Ferrochelatase (FECH) in Macaca fascicularis

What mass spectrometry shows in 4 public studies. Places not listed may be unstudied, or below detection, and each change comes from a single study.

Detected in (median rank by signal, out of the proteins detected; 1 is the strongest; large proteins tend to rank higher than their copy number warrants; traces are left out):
  liver — #770 of 4300 (1 study)
  cerebral cortex — #1600 of 5300 (1 study)
  sperm — #920 of 1500 (1 study)
  spinal cord — #1900 of 5200 (1 study)

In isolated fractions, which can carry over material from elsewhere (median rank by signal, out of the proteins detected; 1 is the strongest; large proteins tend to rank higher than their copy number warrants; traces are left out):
  cerebral cortex, synaptosomes — #1800 of 7900 (1 study)